**NAD(P) transhydrogenase, mitochondrial (MGAL_10B079845) in Mytilus galloprovincialis [A0A8B6HSX3]**

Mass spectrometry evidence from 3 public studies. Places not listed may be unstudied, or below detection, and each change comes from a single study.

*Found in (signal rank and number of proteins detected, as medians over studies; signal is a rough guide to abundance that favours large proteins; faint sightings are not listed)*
  oocytes	rank 25 of 2700 (1 study)
  gill	rank 88 of 3600 (1 study)
  hemocytes	rank 520 of 1100 (1 study)